# Lipid-platform metabolites in blood plasma of 6-month-old human infants

Blood plasma was collected from 6-month-old children whose mothers took part in a randomized trial during pregnancy. From mid-pregnancy until one week after delivery, the mothers received either fish oil rich in the omega-3 fatty acids EPA and DHA or a look-alike olive oil placebo. Here both groups are pooled. Lipids were measured with an untargeted reversed-phase LC-MS/MS platform in positive ion mode.

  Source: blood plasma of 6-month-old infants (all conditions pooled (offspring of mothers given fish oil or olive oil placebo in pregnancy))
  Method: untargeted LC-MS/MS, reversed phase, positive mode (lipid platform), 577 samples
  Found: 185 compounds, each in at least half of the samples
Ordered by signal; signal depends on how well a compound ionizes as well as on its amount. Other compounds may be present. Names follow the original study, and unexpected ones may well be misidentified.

| molecule | found in |
| --- | --- |
| PC 16:0/18:2 | 577/577 |
| PC 18:0/18:2 | 577/577 |
| LPC 16:0 | 577/577 |
| PC 16:0/18:1 | 577/577 |
| PC 16:0/20:4 | 577/577 |
| SM 34:1;O2 | 577/577 |
| PC 16:0/22:6 | 577/577 |
| LPC 18:2 | 577/577 |
| PC 18:0/20:4 | 577/577 |
| LPC 18:0 | 577/577 |
| SM 18:1;O2/24:1 or SM 18:2;O2/24:0 | 577/577 |
| alpha-Tocopherol | 577/577 |
| LPC 18:1 | 577/577 |
| PC 18:0/18:1 | 577/577 |
| SM 42:3;O2 | 577/577 |
| SM 18:1;O2/22:0 | 577/577 |
| SM 18:1;O2/22:1 or SM 18:2;O2/22:0 or SM 16:1;O2/24:1 | 577/577 |
| Cholesterol | 577/577 |
| PC 18:0/22:6 | 577/577 |
| SM 38:1;O2 | 577/577 |
| SM 18:1;O2/24:0 | 577/577 |
| SM 18:2;O2/16:0 or SM 18:1;O2/16:1 | 577/577 |
| SM 18:1;O2/14:0 or SM 16:1;O2/16:0 | 577/577 |
| DG 18:1_18:1 | 577/577 |
| DG 18:1_18:2 | 577/577 |
| SM 18:1;O2/18:0 | 577/577 |
| SM 18:1;O2/23:0 | 577/577 |
| DG 16:0_18:1 | 577/577 |
| SM 41:2;O2 | 577/577 |
| PC 18:2/18:2 | 577/577 |
| LPC 20:4 | 577/577 |
| SM 18:0;O2/16:0 | 577/577 |
| SM 39:1;O2 | 577/577 |
| DG 16:0_18:2 | 577/577 |
| SM 33:1;O2 | 577/577 |
| PI 18:0/20:4 | 577/577 |
| PC 16:0/16:0 | 577/577 |
| SM 18:1;O2/18:1 or SM 18:2;O2/18:0 | 577/577 |
| Bilirubin | 576/577 |
| SM 36:0;O2 | 577/577 |
| PE P-18:0/20:4 | 577/577 |
| PC 18:2/20:4 | 571/577 |
| PC 16:0/16:1 | 577/577 |
| PC P-16:0/18:2 | 577/577 |
| SM 35:1;O2 | 577/577 |
| PC P-16:0/20:4 | 577/577 |
| DG 18:2_18:2 | 577/577 |
| CAR 10:0 | 577/577 |
| LPC 16:1 | 577/577 |
| SM 37:1;O2 | 577/577 |
| PE 18:0/18:2 | 577/577 |
| PE P-16:0/20:4 | 577/577 |
| SM 38:2;O2 | 577/577 |
| PC P-16:0/18:1 | 577/577 |
| PC 18:1/22:6 | 577/577 |
| CAR 18:1 | 577/577 |
| PE 18:0/20:4 | 577/577 |
| PC P-16:0/16:0 | 577/577 |
| CAR 8:0 | 577/577 |
| Retinol | 577/577 |
| MG 18:1 | 577/577 |
| PC 16:0/18:0 | 572/577 |
| LPE 18:2 | 577/577 |
| CAR 10:1 | 577/577 |
| HexCer 18:1;O2/16:0 | 577/577 |
| CAR 16:0 | 577/577 |
| gamma-Tocopherol or beta-Tocopherol | 577/577 |
| PI 18:0/18:2 | 577/577 |
| DG 18:1_20:4 | 577/577 |
| DG 16:0_16:0 | 577/577 |
| SM 18:0;O2/22:0 | 577/577 |
| CAR 14:1 | 577/577 |
| PE P-18:0/18:2 | 577/577 |
| SM 18:2;O2/24:2 | 577/577 |
| LacCer 18:1;O2/16:0 | 577/577 |
| LPE 18:1 | 577/577 |
| SM 40:3;O2 | 577/577 |
| DG 14:0_18:2 | 577/577 |
| PC 14:0/16:0 | 577/577 |
| SM 38:0;O2 | 577/577 |
| DG 14:0_18:1 or DG 16:0_16:1 | 577/577 |
| LPC P-16:0 | 577/577 |
| DG 32:1 | 577/577 |
| SM 18:2;O2/23:1 | 577/577 |
| CAR 18:2 | 577/577 |
| LPE 20:4 | 577/577 |
| DG 30:1 | 577/577 |
| CAR 6:0 | 577/577 |
| MG 18:2 | 577/577 |
| LPE 18:0 | 577/577 |
| SM 39:2;O2 | 577/577 |
| Cer 18:1;O2/16:0 | 577/577 |
| Carotene diol | 572/577 |
| SM 18:2;O2/18:1 | 577/577 |
| LPE 16:0 | 577/577 |
| Cer 42:3;O2 | 577/577 |
| PE 18:0/18:1 | 577/577 |
| SM 18:0;O2/14:0 | 577/577 |
| DG 34:3 | 577/577 |
| PI 16:0/20:4 | 577/577 |
| DG 16:0_20:4 | 576/577 |
| Cer 38:1;O2 | 513/577 |
| SM 32:2;O2 | 577/577 |
| PE 16:0/20:4 | 577/577 |
| CAR 14:0 | 577/577 |
| PE 16:0/22:6 | 577/577 |
| CAR 18:0 | 577/577 |
| PE 16:0/18:2 | 577/577 |
| PI 16:0/18:2 | 577/577 |
| PI 16:0/18:1 | 577/577 |
| Cer 18:1;O2/18:0 | 577/577 |
| DG 16:0_14:0 | 575/577 |
| PE 18:1/18:2 | 551/577 |
| beta-Cryptoxanthin | 554/577 |
| LPC 18:3 | 577/577 |
| PI 18:0/18:1 | 577/577 |
| PC 14:0/20:4 | 577/577 |
| DG 16:1_18:2 | 576/577 |
| Sphingosine 1-phosphate | 577/577 |
| PE 16:0/18:1 | 565/577 |
| DG 18:2_20:4 | 577/577 |
| PC 18:2/18:3 | 576/577 |
| CAR 16:1 | 543/577 |
| PE P-16:0/18:1 | 574/577 |
| Biliverdin | 577/577 |
| HexCer 18:1;O2/18:0 | 577/577 |
| PE P-16:0/18:2 | 577/577 |
| MG 16:0 | 555/577 |
| CAR 12:0 | 573/577 |
| PE 18:0/22:6 | 575/577 |
| DG 16:0_22:6 | 567/577 |
| MG 22:6 | 570/577 |
| Cer 40:2;O2 | 552/577 |
| SM 43:1;O2 | 576/577 |
| MG 20:4 | 563/577 |
| Cer 18:2;O2/22:0 | 525/577 |
| PE P-18:0/18:1 | 576/577 |
| HexCer 18:2;O2/22:0 | 575/577 |
| DG 18:2_22:6 | 550/577 |
| LacCer 18:1;O2/24:1 | 577/577 |
| CAR 18:1;DC | 577/577 |
| LPE P-18:0 | 576/577 |
| HexCer 18:1;O2/24:1;OH | 577/577 |
| Sphingosine | 576/577 |
| CAR 24:0 | 538/577 |
| DG 18:0/20:4 | 575/577 |
| LPE P-16:0 | 569/577 |
| Heme | 553/577 |
| Cer 18:0;O2/16:0 | 577/577 |
| DG 18:2_18:3 | 555/577 |
| Palmitoylcholine | 563/577 |
| Linoleoylcholine | 555/577 |
| SM 31:1;O2 | 576/577 |
| PC P-16:0/16:1 | 577/577 |
| CAR 26:0 | 453/577 |
| SM 38:3;O2 | 576/577 |
| CAR 26:1 | 567/577 |
| CAR 20:3 | 556/577 |
| LPE P-18:1 | 573/577 |
| Cer 18:0;O2/18:0 | 570/577 |
| CAR 20:4 | 545/577 |
| CAR 18:0;DC | 490/577 |
| CAR 18:3 | 543/577 |
| Cer 32:1;O2 | 557/577 |
| Oleoylcholine | 535/577 |
| Arachidonoylcholine | 536/577 |
| SM 33:2;O2 | 505/577 |
| HexCer 16:1;O2/24:1 or HexCer 18:1;O2/22:1 | 420/577 |
| Sphinganine | 554/577 |
| LPC 24:0 | 489/577 |
| Cholest-4-en-3-one | 500/577 |
| PE 18:2_18:2 | 443/577 |
| Docosahexaenoylcholine | 514/577 |
| Sphinganine 1-phosphate | 577/577 |
| CAR 20:2 | 568/577 |
| PC 16:1/18:3 | 545/577 |
| CAR 17:0 | 503/577 |
| Cer 18:2;O2/16:0 | 484/577 |
| Cer 18:2;O2/18:0 | 468/577 |
| HexCer 18:1;O2/23:1 or HexCer 17:1;O2/24:1 | 432/577 |
| CAR 22:6 | 463/577 |
| LacCer 18:1;O2/22:0 | 539/577 |
| CAR 20:0 | 458/577 |
| Cer 35:1;O2 | 474/577 |
| PS 18:0_18:1 | 416/577 |

Phosphatidylcholines with palmitic and linoleic or arachidonic chains, together with lysophosphatidylcholine 16:0, rank highest, and sphingomyelins of many chain lengths follow closely. This pattern is typical of lipoprotein surface lipids in plasma. Alpha-tocopherol, the main circulating form of vitamin E, also ranks near the top.